**Equus caballus SH3GLB1 Endophilin-B1**

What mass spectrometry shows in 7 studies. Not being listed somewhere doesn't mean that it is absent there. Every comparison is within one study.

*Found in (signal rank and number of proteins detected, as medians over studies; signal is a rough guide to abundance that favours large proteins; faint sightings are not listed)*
seminal plasma [no. 370 of 550 (1 study)]
right ventricle [no. 1500 of 4600 (1 study)]
left ventricle [no. 1400 of 3600 (2 studies)]
left atrium [no. 1300 of 3100 (3 studies, 990 to 1500)]
right atrium [no. 1600 of 3900 (2 studies, 1400 to 1800)]
myofibroblasts [no. 1600 of 3200 (1 study)]
common digital extensor tendon [no. 1900 of 3800 (1 study)]
superficial digital flexor tendon [no. 2100 of 4600 (1 study)]
deep digital flexor tendon [no. 2000 of 3900 (1 study)]
articular cartilage [no. 2000 of 3000 (1 study)]